== LOC_Os03g51250 Adenylyl cyclase-associated protein, Oryza sativa [Q10DR8] ==

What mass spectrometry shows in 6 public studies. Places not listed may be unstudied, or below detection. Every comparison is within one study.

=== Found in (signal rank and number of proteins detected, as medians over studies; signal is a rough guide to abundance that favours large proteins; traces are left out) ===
- leaf — no. 1100 of 6800 (4 studies, 880 to 1400)
- seed — no. 1300 of 6000 (1 study)
- cultured cells — no. 760 of 1900 (1 study)
- leaf (Oryza sativa with Magnaporthe oryzae) — no. 920 of 2300 (1 study)
- shoot — no. 1400 of 4300 (1 study)
- shoot (Oryza sativa with Rhizoctonia solani) — no. 1500 of 4300 (1 study)

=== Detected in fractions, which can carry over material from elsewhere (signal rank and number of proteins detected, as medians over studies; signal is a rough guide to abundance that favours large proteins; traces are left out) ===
- shoot, extracellular vesicles — no. 1000 of 3900 (1 study)